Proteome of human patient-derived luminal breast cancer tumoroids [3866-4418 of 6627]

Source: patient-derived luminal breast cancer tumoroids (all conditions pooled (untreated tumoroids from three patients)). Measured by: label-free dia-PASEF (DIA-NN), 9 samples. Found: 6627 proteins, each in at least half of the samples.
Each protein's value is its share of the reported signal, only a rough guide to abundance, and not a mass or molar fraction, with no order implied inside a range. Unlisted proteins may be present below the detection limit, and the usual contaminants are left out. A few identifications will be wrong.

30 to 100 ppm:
Gene	Name
ABCB6	ATP-binding cassette sub-family B member 6
ABCD1	ATP-binding cassette sub-family D member 1
ACOT8	Acyl-coenzyme A thioesterase 8
ADGRE5	Adhesion G protein-coupled receptor E5
AGPAT3	1-acyl-sn-glycerol-3-phosphate acyltransferase gamma
AKT1	RAC-alpha serine/threonine-protein kinase
ALG12	Dol-P-Man:Man(7)GlcNAc(2)-PP-Dol alpha-1,6-mannosyltransferase
ANAPC7	Anaphase-promoting complex subunit 7
ANKMY2	Ankyrin repeat and MYND domain-containing protein 2
ANKRD28	Serine/threonine-protein phosphatase 6 regulatory ankyrin repeat subunit A
ARMC6	Armadillo repeat-containing protein 6
ARSL	Arylsulfatase L
ASAP1	Arf-GAP with SH3 domain, ANK repeat and PH domain-containing protein 1
ATE1	Arginyl-tRNA--protein transferase 1
ATP2C1	Calcium-transporting ATPase type 2C member 1
ATP9A	Probable phospholipid-transporting ATPase IIA
ATR	Serine/threonine-protein kinase ATR
BAIAP2	BAR/IMD domain-containing adapter protein 2
BIRC6	Dual E2 ubiquitin-conjugating enzyme/E3 ubiquitin-protein ligase BIRC6
BLOC1S5	Biogenesis of lysosome-related organelles complex 1 subunit 5
BOK	Bcl-2-related ovarian killer protein
BOLA2	BolA-like protein 2
BPNT2	Golgi-resident adenosine 3',5'-bisphosphate 3'-phosphatase
BSDC1	BSD domain-containing protein 1
BSPRY	B box and SPRY domain-containing protein
C11orf54	Ester hydrolase C11orf54
C1GALT1	Glycoprotein-N-acetylgalactosamine 3-beta-galactosyltransferase 1
C2CD5	C2 domain-containing protein 5
CBX4	E3 SUMO-protein ligase CBX4
CCDC6	Coiled-coil domain-containing protein 6
CCNK	Cyclin-K
CCNY	Cyclin-Y
CD14	Monocyte differentiation antigen CD14
CDK12	Cyclin-dependent kinase 12
CDK9	Cyclin-dependent kinase 9
CFAP20	Cilia- and flagella-associated protein 20
CHCHD6	MICOS complex subunit MIC25
CHMP6	Charged multivesicular body protein 6
CIAO3	Cytosolic iron-sulfur assembly component 3
CIC	Protein capicua homolog
CLASP2	CLIP-associating protein 2
CLMN	Calmin
CNKSR1	Connector enhancer of kinase suppressor of ras 1
CNOT10	CCR4-NOT transcription complex subunit 10
COX15	Heme A synthase COX15
CROT	Peroxisomal carnitine O-octanoyltransferase
CRYBG2	Beta/gamma crystallin domain-containing protein 2
CSNK1D	Casein kinase I isoform delta
CSNK1E	Casein kinase I isoform epsilon
CSTF2T	Cleavage stimulation factor subunit 2 tau variant
CYP2J2	Cytochrome P450 2J2
CYTH1	Cytohesin-1
DAGLA	Diacylglycerol lipase-alpha
DCAF1	DDB1- and CUL4-associated factor 1
DCTN4	Dynactin subunit 4
DDX20	Probable ATP-dependent RNA helicase DDX20
DERL2	Derlin-2
DFFB	DNA fragmentation factor subunit beta
DIS3L2	DIS3-like exonuclease 2
DNAJB14	DnaJ homolog subfamily B member 14
DPF2	Zinc finger protein ubi-d4
DR1	Protein Dr1
DST	Dystonin
ECHDC3	Enoyl-CoA hydratase domain-containing protein 3, mitochondrial
EDEM3	ER degradation-enhancing alpha-mannosidase-like protein 3
EIF1	Eukaryotic translation initiation factor 1
EIF2AK4	eIF-2-alpha kinase GCN2
EIF2D	Eukaryotic translation initiation factor 2D
EIF4E2	Eukaryotic translation initiation factor 4E type 2
EP300	Histone acetyltransferase p300
EP400	E1A-binding protein p400
EPM2AIP1	EPM2A-interacting protein 1
EPN3	Epsin-3
ERBB2	Receptor tyrosine-protein kinase erbB-2
ERI3	ERI1 exoribonuclease 3
EXOSC6	Exosome complex component MTR3
FADD	FAS-associated death domain protein
FAM120B	Constitutive coactivator of peroxisome proliferator-activated receptor gamma
FAM98C	Protein FAM98C
FBXL12	F-box/LRR-repeat protein 12
FBXW9	F-box/WD repeat-containing protein 9
FDX1	Adrenodoxin, mitochondrial
FGD3	FYVE, RhoGEF and PH domain-containing protein 3
FHOD1	FH1/FH2 domain-containing protein 1
FIG4	Polyphosphoinositide phosphatase
FKBP8	Peptidyl-prolyl cis-trans isomerase FKBP8
FN3KRP	Ketosamine-3-kinase
FOXA1	Hepatocyte nuclear factor 3-alpha
FOXRED1	FAD-dependent oxidoreductase domain-containing protein 1
FUT6	4-galactosyl-N-acetylglucosaminide 3-alpha-L-fucosyltransferase FUT6
FUT8	Alpha-(1,6)-fucosyltransferase
GCC2	GRIP and coiled-coil domain-containing protein 2
GFOD2	Glucose-fructose oxidoreductase domain-containing protein 2
GGA2	ADP-ribosylation factor-binding protein GGA2
GGPS1	Geranylgeranyl pyrophosphate synthase
GNPDA2	Glucosamine-6-phosphate deaminase 2
GPR39	G-protein coupled receptor 39
GPR89A/GPR89B	Golgi pH regulator A
GPRC5C	G-protein coupled receptor family C group 5 member C
GSDMD	Gasdermin-D
GSK3A	Glycogen synthase kinase-3 alpha
HAGH	Hydroxyacylglutathione hydrolase, mitochondrial
HIF1AN	Hypoxia-inducible factor 1-alpha inhibitor
HIKESHI	Protein Hikeshi
HPS3	BLOC-2 complex member HPS3
IDI1	Isopentenyl-diphosphate Delta-isomerase 1
IKBIP	Inhibitor of nuclear factor kappa-B kinase-interacting protein
IMP4	U3 small nucleolar ribonucleoprotein protein IMP4
INPP4A	Inositol polyphosphate-4-phosphatase type I A
INTS6	Integrator complex subunit 6
INTS7	Integrator complex subunit 7
IPO8	Importin-8
IRF3	Interferon regulatory factor 3
ISG15	Ubiquitin-like protein ISG15
ITPRID2	Protein ITPRID2
IWS1	Protein IWS1 homolog
JPH1	Junctophilin-1
KAT7	Histone acetyltransferase KAT7
KCNN4	Intermediate conductance calcium-activated potassium channel protein 4
KHNYN	Protein KHNYN
KIAA0319L	Dyslexia-associated protein KIAA0319-like protein
KIF16B	Kinesin-like protein KIF16B
KIF3A	Kinesin-like protein KIF3A
KIF3B	Kinesin-like protein KIF3B
KIFBP	KIF-binding protein
KLC2	Kinesin light chain 2
KNOP1	Lysine-rich nucleolar protein 1
LAMTOR3	Ragulator complex protein LAMTOR3
LDLR	Low-density lipoprotein receptor
LPGAT1	Acyl-CoA:lysophosphatidylglycerol acyltransferase 1
LRRC1	Leucine-rich repeat-containing protein 1
LRRC14	Leucine-rich repeat-containing protein 14
LTV1	Protein LTV1 homolog
MAP3K6	Mitogen-activated protein kinase kinase kinase 6
MAP4K4	Mitogen-activated protein kinase kinase kinase kinase 4
MAVS	Mitochondrial antiviral-signaling protein
MED20	Mediator of RNA polymerase II transcription subunit 20
METTL5	rRNA N(6)-adenosine-methyltransferase METTL5
MIF4GD	MIF4G domain-containing protein
MLH1	DNA mismatch repair protein Mlh1
MLST8	Target of rapamycin complex subunit LST8
MMP14	Matrix metalloproteinase-14
MON1B	Vacuolar fusion protein MON1 homolog B
MPHOSPH8	M-phase phosphoprotein 8
MTMR12	Myotubularin-related protein 12
MTPAP	Poly(A) RNA polymerase, mitochondrial
MVB12A	Multivesicular body subunit 12A
MVK	Mevalonate kinase
NAA30	N-alpha-acetyltransferase 30
NCDN	Neurochondrin
NCK2	Cytoplasmic protein NCK2
NECAP2	Adaptin ear-binding coat-associated protein 2
NGDN	Neuroguidin
NHEJ1	Non-homologous end-joining factor 1
NIP7	60S ribosome subunit biogenesis protein NIP7 homolog
NIPBL	Nipped-B-like protein
NMI	N-myc-interactor
NMNAT1	Nicotinamide/nicotinic acid mononucleotide adenylyltransferase 1
NMRAL1	NmrA-like family domain-containing protein 1
NPM3	Nucleoplasmin-3
NT5C3A	Cytosolic 5'-nucleotidase 3A
NUDT14	Uridine diphosphate glucose pyrophosphatase NUDT14
NUP50	Nuclear pore complex protein Nup50
OMA1	Metalloendopeptidase OMA1, mitochondrial
OSBPL7	Oxysterol-binding protein-related protein 7
OSTF1	Osteoclast-stimulating factor 1
OXR1	Oxidation resistance protein 1
OXSM	3-oxoacyl-[acyl-carrier-protein] synthase, mitochondrial
P2RX4	P2X purinoceptor 4
PALD1	Paladin
PAN3	PAN2-PAN3 deadenylation complex subunit PAN3
PANK1	Pantothenate kinase 1
PARP9	Protein mono-ADP-ribosyltransferase PARP9
PEX26	Peroxisome assembly protein 26
PGS1	CDP-diacylglycerol--glycerol-3-phosphate 3-phosphatidyltransferase, mitochondrial
PLCG1	1-phosphatidylinositol 4,5-bisphosphate phosphodiesterase gamma-1
PLEKHA2	Pleckstrin homology domain-containing family A member 2
PLEKHG4	Puratrophin-1
PLXNB1	Plexin-B1
POLB	DNA polymerase beta
POLR2G	DNA-directed RNA polymerase II subunit RPB7
POLRMT	DNA-directed RNA polymerase, mitochondrial
PPCDC	Phosphopantothenoylcysteine decarboxylase
PPIP5K2	Inositol hexakisphosphate and diphosphoinositol-pentakisphosphate kinase 2
PPP1R8	Nuclear inhibitor of protein phosphatase 1
PPP2R5B	Serine/threonine-protein phosphatase 2A 56 kDa regulatory subunit beta isoform
PROCR	Endothelial protein C receptor
PRSS23	Serine protease 23
PRUNE1	Exopolyphosphatase PRUNE1
PSEN1	Presenilin-1
PUM1	Pumilio homolog 1
RAB22A	Ras-related protein Rab-22A
RAB32	Ras-related protein Rab-32
RAB9A	Ras-related protein Rab-9A
RAD9A	Cell cycle checkpoint control protein RAD9A
RALBP1	RalA-binding protein 1
RBBP4	Histone-binding protein RBBP4
RBM27	RNA-binding protein 27
RBM6	RNA-binding protein 6
REPS1	RalBP1-associated Eps domain-containing protein 1
RFC1	Replication factor C subunit 1
RFK	Riboflavin kinase
RHOG	Rho-related GTP-binding protein RhoG
RIOK1	Serine/threonine-protein kinase RIO1
RIOX2	Ribosomal oxygenase 2
RNF123	E3 ubiquitin-protein ligase RNF123
RNF128	E3 ubiquitin-protein ligase RNF128
RNMT	mRNA cap guanine-N(7) methyltransferase
RPAP3	RNA polymerase II-associated protein 3
RPL26L1	Ribosomal protein uL24-like
RPRD2	Regulation of nuclear pre-mRNA domain-containing protein 2
RPS6KA4	Ribosomal protein S6 kinase alpha-4
RPUSD3	Mitochondrial mRNA pseudouridine synthase RPUSD3
RUSF1	RUS family member 1
RWDD1	RWD domain-containing protein 1
RWDD4	RWD domain-containing protein 4
SCRN3	Secernin-3
SETMAR	Histone-lysine N-methyltransferase SETMAR
SGK2	Serine/threonine-protein kinase Sgk2
SIRT2	NAD-dependent protein deacetylase sirtuin-2
SLC1A1	Excitatory amino acid transporter 3
SLC26A6	Solute carrier family 26 member 6
SLC27A3	Long-chain fatty acid transport protein 3
SLC37A4	Glucose-6-phosphate exchanger SLC37A4
SLFN5	Schlafen family member 5
SMARCB1	SWI/SNF-related matrix-associated actin-dependent regulator of chromatin subfamily B member 1
SMG6	Telomerase-binding protein EST1A
SMPD2	Sphingomyelin phosphodiesterase 2
SMYD3	Histone-lysine N-methyltransferase SMYD3
SNRNP40	U5 small nuclear ribonucleoprotein 40 kDa protein
SNRPC	U1 small nuclear ribonucleoprotein C
SNX12	Sorting nexin-12
SORBS1	Sorbin and SH3 domain-containing protein 1
SORT1	Sortilin
SPG7	Mitochondrial inner membrane m-AAA protease component paraplegin
SPPL2B	Signal peptide peptidase-like 2B
STAM2	Signal transducing adapter molecule 2
STK38	Serine/threonine-protein kinase 38
SURF6	Surfeit locus protein 6
SVIL	Supervillin
TAB1	TGF-beta-activated kinase 1 and MAP3K7-binding protein 1
TAF5L	TAF5-like RNA polymerase II p300/CBP-associated factor-associated factor 65 kDa subunit 5L
TANC1	Protein TANC1
TAOK1	Serine/threonine-protein kinase TAO1
TAPT1	Transmembrane anterior posterior transformation protein 1 homolog
TBC1D9	TBC1 domain family member 9
TBCC	Tubulin-specific chaperone C
TDP2	Tyrosyl-DNA phosphodiesterase 2
TFCP2	Alpha-globin transcription factor CP2
TGOLN2	Trans-Golgi network integral membrane protein 2
TIMM29	Mitochondrial import inner membrane translocase subunit Tim29
TJAP1	Tight junction-associated protein 1
TLE3	Transducin-like enhancer protein 3
TM7SF2	Delta(14)-sterol reductase TM7SF2
TMEM147	BOS complex subunit TMEM147
TMEM161A	Transmembrane protein 161A
TMF1	TATA element modulatory factor
TMPRSS4	Transmembrane protease serine 4
TOMM40L	Mitochondrial import receptor subunit TOM40B
TOMM7	Mitochondrial import receptor subunit TOM7 homolog
TOR1AIP2	Torsin-1A-interacting protein 2
TRIR	Telomerase RNA component interacting RNase
TRMT61A	tRNA (adenine(58)-N(1))-methyltransferase catalytic subunit TRMT61A
TSSC4	U5 small nuclear ribonucleoprotein TSSC4
TTI1	TELO2-interacting protein 1 homolog
UBE3C	Ubiquitin-protein ligase E3C
UBL3	Ubiquitin-like protein 3
UBP1	Upstream-binding protein 1
UNC119B	Protein unc-119 homolog B
UQCC3	Ubiquinol-cytochrome-c reductase complex assembly factor 3
UTP6	U3 small nucleolar RNA-associated protein 6 homolog
VANGL1	Vang-like protein 1
VPS37B	Vacuolar protein sorting-associated protein 37B
VRK1	Serine/threonine-protein kinase VRK1
WASHC2C	WASH complex subunit 2C
WDR55	WD repeat-containing protein 55
WTAP	Pre-mRNA-splicing regulator WTAP
ZC3H13	Zinc finger CCCH domain-containing protein 13
ZC3H14	Zinc finger CCCH domain-containing protein 14
ZNF598	E3 ubiquitin-protein ligase ZNF598
ZRANB2	Zinc finger Ran-binding domain-containing protein 2

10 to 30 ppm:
Gene	Protein name
ABCC10	ATP-binding cassette sub-family C member 10
ADA	Adenosine deaminase
ADGRG1	Adhesion G-protein coupled receptor G1
AFF4	AF4/FMR2 family member 4
AGAP3	Arf-GAP with GTPase, ANK repeat and PH domain-containing protein 3
ALG8	Dolichyl pyrophosphate Glc1Man9GlcNAc2 alpha-1,3-glucosyltransferase
AMDHD2	N-acetylglucosamine-6-phosphate deacetylase
AMZ2	Archaemetzincin-2
ANAPC2	Anaphase-promoting complex subunit 2
ANKRD17	Ankyrin repeat domain-containing protein 17
AP5Z1	AP-5 complex subunit zeta-1
APLP2	Amyloid beta precursor like protein 2
ARAF	Serine/threonine-protein kinase A-Raf
ARFRP1	ADP-ribosylation factor-related protein 1
ARHGEF18	Rho guanine nucleotide exchange factor 18
ARHGEF37	Rho guanine nucleotide exchange factor 37
ARHGEF5	Rho guanine nucleotide exchange factor 5
ARIH1	E3 ubiquitin-protein ligase ARIH1
ARVCF	Splicing regulator ARVCF
ASCC1	Activating signal cointegrator 1 complex subunit 1
ATP10B	Phospholipid-transporting ATPase VB
ATP8A1	Phospholipid-transporting ATPase IA
B2M	Beta-2-microglobulin
B3GNT2	N-acetyllactosaminide beta-1,3-N-acetylglucosaminyltransferase 2
BRAT1	Integrator complex assembly factor BRAT1
BRMS1L	Breast cancer metastasis-suppressor 1-like protein
BTF3L4	Transcription factor BTF3 homolog 4
BUD31	Protein BUD31 homolog
C8orf33	UPF0488 protein C8orf33
CADM4	Cell adhesion molecule 4
CC2D1B	Coiled-coil and C2 domain-containing protein 1B
CCNH	Cyclin-H
CD276	CD276 antigen
CD55	Complement decay-accelerating factor
CD58	Lymphocyte function-associated antigen 3
CDC123	Translation initiation factor eIF2 assembly protein
CDC23	Cell division cycle protein 23 homolog
CELSR1	Cadherin EGF LAG seven-pass G-type receptor 1
CEP43	Centrosomal protein 43
CFDP1	Craniofacial development protein 1
CHMP1B	Charged multivesicular body protein 1b
CLIP1	CAP-Gly domain-containing linker protein 1
CNOT7	CCR4-NOT transcription complex subunit 7
COMMD3	COMM domain-containing protein 3
COQ4	Ubiquinone biosynthesis protein COQ4 homolog, mitochondrial
COQ8B	Atypical kinase COQ8B, mitochondrial
CRTAP	Cartilage-associated protein
CTCF	Transcriptional repressor CTCF
CTR9	RNA polymerase-associated protein CTR9 homolog
CYB561	Transmembrane ascorbate-dependent reductase CYB561
DAB2IP	Disabled homolog 2-interacting protein
DCP1A	mRNA-decapping enzyme 1A
DDX10	Probable ATP-dependent RNA helicase DDX10
DDX31	ATP-dependent DNA helicase DDX31
DENND10	DENN domain-containing protein 10
DGLUCY	D-glutamate cyclase, mitochondrial
DHX32	Putative pre-mRNA-splicing factor ATP-dependent RNA helicase DHX32
DHX38	Pre-mRNA-splicing factor ATP-dependent RNA helicase PRP16
DNAJC9	DnaJ homolog subfamily C member 9
DNTTIP1	Deoxynucleotidyltransferase terminal-interacting protein 1
DNTTIP2	Deoxynucleotidyltransferase terminal-interacting protein 2
DOCK5	Dedicator of cytokinesis protein 5
DOHH	Deoxyhypusine hydroxylase
EEPD1	Endonuclease/exonuclease/phosphatase family domain-containing protein 1
ENTPD8	Ectonucleoside triphosphate diphosphohydrolase 8
ERBIN	Erbin
ERC1	ELKS/Rab6-interacting/CAST family member 1
ERCC2	General transcription and DNA repair factor IIH helicase subunit XPD
ERCC5	DNA excision repair protein ERCC-5
ESRP2	Epithelial splicing regulatory protein 2
EXOSC3	Exosome complex component RRP40
FAHD1	Oxaloacetate tautomerase FAHD1, mitochondrial
FAM120C	Constitutive coactivator of PPAR-gamma-like protein 2
FAM177A1	Protein FAM177A1
FAM234A	Protein FAM234A
FARP2	FERM, ARHGEF and pleckstrin domain-containing protein 2
FRYL	Protein furry homolog-like
FYTTD1	UAP56-interacting factor
GABPA	GA-binding protein alpha chain
GAN	Gigaxonin
GASK1B	Golgi-associated kinase 1B
GBA2	Non-lysosomal glucosylceramidase
GDF15	Growth/differentiation factor 15
GJB2	Gap junction beta-2 protein
GLB1L2	Beta-galactosidase-1-like protein 2
GLCE	D-glucuronyl C5-epimerase
GLT8D1	Glycosyltransferase 8 domain-containing protein 1
GNB1L	Guanine nucleotide-binding protein subunit beta-like protein 1
GNE	Bifunctional UDP-N-acetylglucosamine 2-epimerase/N-acetylmannosamine kinase
GNL2	Nucleolar GTP-binding protein 2
GON7	EKC/KEOPS complex subunit GON7
GPAT4	Glycerol-3-phosphate acyltransferase 4
GRB7	Growth factor receptor-bound protein 7
GRN	Progranulin
GTF2H1	General transcription factor IIH subunit 1
HEATR5A	HEAT repeat-containing protein 5A
HEXIM1	Protein HEXIM1
HGH1	Protein HGH1 homolog
HIRA	Protein HIRA
HMG20A	High mobility group protein 20A
HPS6	BLOC-2 complex member HPS6
ICMT	Protein-S-isoprenylcysteine O-methyltransferase
INTS13	Integrator complex subunit 13
INTS9	Integrator complex subunit 9
IRF6	Interferon regulatory factor 6
ITCH	E3 ubiquitin-protein ligase Itchy homolog
KALRN	Kalirin
KEAP1	Kelch-like ECH-associated protein 1
KRR1	KRR1 small subunit processome component homolog
LAGE3	EKC/KEOPS complex subunit LAGE3
LIPA	Lysosomal acid lipase/cholesteryl ester hydrolase
LMBRD1	Lysosomal cobalamin transport escort protein LMBD1
LMTK2	Serine/threonine-protein kinase LMTK2
LPCAT4	Lysophospholipid acyltransferase LPCAT4
LRRC8A	Volume-regulated anion channel subunit LRRC8A
LSM2	U6 snRNA-associated Sm-like protein LSm2
LYZ	Lysozyme C
MAN1B1	Endoplasmic reticulum mannosyl-oligosaccharide 1,2-alpha-mannosidase
MANSC1	MANSC domain-containing protein 1
MAPRE2	Microtubule-associated protein RP/EB family member 2
MDC1	Mediator of DNA damage checkpoint protein 1
MDN1	Midasin
MED24	Mediator of RNA polymerase II transcription subunit 24
MED8	Mediator of RNA polymerase II transcription subunit 8
METTL15	12S rRNA N(4)-cytidine methyltransferase METTL15
METTL26	Methyltransferase-like 26
MFSD1	Lysosomal dipeptide transporter MFSD1
MGAT4A	Alpha-1,3-mannosyl-glycoprotein 4-beta-N-acetylglucosaminyltransferase A
MICAL2	[F-actin]-monooxygenase MICAL2
MIEN1	Migration and invasion enhancer 1
MINDY3	Ubiquitin carboxyl-terminal hydrolase MINDY-3
MIX23	Protein MIX23
MTA3	Metastasis-associated protein MTA3
MTCL1	Microtubule cross-linking factor 1
MTG1	Mitochondrial ribosome-associated GTPase 1
MTHFS	5-formyltetrahydrofolate cyclo-ligase
MTR	Methionine synthase
MTRF1	Peptide chain release factor 1, mitochondrial
NAA16	N-alpha-acetyltransferase 16, NatA auxiliary subunit
NAAA	N-acylethanolamine-hydrolyzing acid amidase
NACC1	Nucleus accumbens-associated protein 1
NCOR1	Nuclear receptor corepressor 1
NDC1	Nucleoporin NDC1
NDRG2	Protein NDRG2
NDUFA7	NADH dehydrogenase [ubiquinone] 1 alpha subcomplex subunit 7
NECTIN1	Nectin-1
NEDD1	Protein NEDD1
NFYC	Nuclear transcription factor Y subunit gamma
NHERF2	Na(+)/H(+) exchange regulatory cofactor NHE-RF2
NOL9	Polynucleotide 5'-hydroxyl-kinase NOL9
NRM	Nurim
NT5C	5'(3')-deoxyribonucleotidase, cytosolic type
NT5C3B	7-methylguanosine phosphate-specific 5'-nucleotidase
NT5E	5'-nucleotidase
NTMT1	N-terminal Xaa-Pro-Lys N-methyltransferase 1
NUDT4	Diphosphoinositol polyphosphate phosphohydrolase 2
NUP35	Nucleoporin NUP35
NVL	Nuclear valosin-containing protein-like
OARD1	ADP-ribose glycohydrolase OARD1
OTUD4	OTU domain-containing protein 4
OXCT1	Succinyl-CoA:3-ketoacid coenzyme A transferase 1, mitochondrial
PANK4	4'-phosphopantetheine phosphatase
PAPOLA	Poly(A) polymerase alpha
PARP10	Protein mono-ADP-ribosyltransferase PARP10
PARP12	Protein mono-ADP-ribosyltransferase PARP12
PARS2	Probable proline--tRNA ligase, mitochondrial
PATL1	Protein PAT1 homolog 1
PCDH1	Protocadherin-1
PHAX	Phosphorylated adapter RNA export protein
PHYKPL	5-phosphohydroxy-L-lysine phospho-lyase
PI4K2A	Phosphatidylinositol 4-kinase type 2-alpha
PIEZO1	Piezo-type mechanosensitive ion channel component 1
PIGH	Phosphatidylinositol N-acetylglucosaminyltransferase subunit H
PIK3CB	Phosphatidylinositol 4,5-bisphosphate 3-kinase catalytic subunit beta isoform
PIP4K2A	Phosphatidylinositol 5-phosphate 4-kinase type-2 alpha
PITPNM1	Membrane-associated phosphatidylinositol transfer protein 1
PLA2G4A	Cytosolic phospholipase A2
PLCG2	1-phosphatidylinositol 4,5-bisphosphate phosphodiesterase gamma-2
PLEKHG3	Pleckstrin homology domain-containing family G member 3
PM20D2	Xaa-Arg dipeptidase
POGLUT3	Protein O-glucosyltransferase 3
POLA1	DNA polymerase alpha catalytic subunit
POLD3	DNA polymerase delta subunit 3
POU2F1	POU domain, class 2, transcription factor 1
PPIG	Peptidyl-prolyl cis-trans isomerase G
PPP3CB	Serine/threonine-protein phosphatase 2B catalytic subunit beta isoform
PPP4R1	Serine/threonine-protein phosphatase 4 regulatory subunit 1
PRKD2	Serine/threonine-protein kinase D2
PSMG4	Proteasome assembly chaperone 4
PUSL1	tRNA pseudouridine synthase-like 1
QSOX2	Sulfhydryl oxidase 2
RAB24	Ras-related protein Rab-24
RAB3A	Ras-related protein Rab-3A
RABEP2	Rab GTPase-binding effector protein 2
RALGAPA1	Ral GTPase-activating protein subunit alpha-1
RBM12B	RNA-binding protein 12B
RBM33	RNA-binding protein 33
RBM34	RNA-binding protein 34
RBPMS	RNA-binding protein with multiple splicing
REXO2	Oligoribonuclease, mitochondrial
RHBDD3	Rhomboid domain-containing protein 3
RNF14	E3 ubiquitin-protein ligase RNF14
RNF25	E3 ubiquitin-protein ligase RNF25
RNF40	E3 ubiquitin-protein ligase BRE1B
RPTOR	Regulatory-associated protein of mTOR
SEPHS1	Selenide, water dikinase 1
SGSM3	Small G protein signaling modulator 3
SH3BP4	SH3 domain-binding protein 4
SH3GL1	Endophilin-A2
SHOC2	Leucine-rich repeat protein SHOC-2
SLC30A6	Zinc transporter 6
SLC38A10	Solute carrier family 38 member 10
SLC39A11	Zinc transporter ZIP11
SMAD1	Mothers against decapentaplegic homolog 1
SMURF1	E3 ubiquitin-protein ligase SMURF1
SNX14	Sorting nexin-14
SNX3	Sorting nexin-3
SNX8	Sorting nexin-8
SPAST	Spastin
SPATA20	Spermatogenesis-associated protein 20
SPINT1	Kunitz-type protease inhibitor 1
SRA1	Steroid receptor RNA activator 1
SRP9	Signal recognition particle 9 kDa protein
STAU2	Double-stranded RNA-binding protein Staufen homolog 2
STRN4	Striatin-4
STS	Steryl-sulfatase
STX10	Syntaxin-10
SULT2B1	Sulfotransferase 2B1
SUMF1	Formylglycine-generating enzyme
SYNRG	Synergin gamma
TAF5	Transcription initiation factor TFIID subunit 5
TAX1BP3	Tax1-binding protein 3
TBC1D22A	TBC1 domain family member 22A
THOC5	THO complex subunit 5
THOC7	THO complex subunit 7
TIMM13	Mitochondrial import inner membrane translocase subunit Tim13
TMA16	Translation machinery-associated protein 16
TMEM135	Transmembrane protein 135
TMEM38B	Trimeric intracellular cation channel type B
TMEM50A	Transmembrane protein 50A
TMT1A	Thiol S-methyltransferase TMT1A
TNFRSF10B	Tumor necrosis factor receptor superfamily member 10B
TNFSF9	Tumor necrosis factor ligand superfamily member 9
TNS3	Tensin-3
TOP3A	DNA topoisomerase 3-alpha
TOR4A	Torsin-4A
TPRG1L	Tumor protein p63-regulated gene 1-like protein
TRAPPC8	Trafficking protein particle complex subunit 8
TRAPPC9	Trafficking protein particle complex subunit 9
TRIOBP	TRIO and F-actin-binding protein
TSC2	Tuberin
TSEN34	tRNA-splicing endonuclease subunit Sen34
TSPAN14	Tetraspanin-14
TUBAL3	Tubulin alpha chain-like 3
TUT7	Terminal uridylyltransferase 7
TXNDC15	Thioredoxin domain-containing protein 15
UBAP2	Ubiquitin-associated protein 2
UBE2Q1	Ubiquitin-conjugating enzyme E2 Q1
UBE2R2	Ubiquitin-conjugating enzyme E2 R2
UBR5	E3 ubiquitin-protein ligase UBR5
URB2	Unhealthy ribosome biogenesis protein 2 homolog
USP22	Ubiquitin carboxyl-terminal hydrolase 22
UTP3	Something about silencing protein 10
UXT	Protein UXT
WDR91	WD repeat-containing protein 91
WWOX	WW domain-containing oxidoreductase
ZFP36L2	mRNA decay activator protein ZFP36L2
ZFYVE26	Zinc finger FYVE domain-containing protein 26
ZMIZ1	Zinc finger MIZ domain-containing protein 1
ZMYND8	MYND-type zinc finger-containing chromatin reader ZMYND8
ZNF706	Zinc finger protein 706
ZNF800	Zinc finger protein 800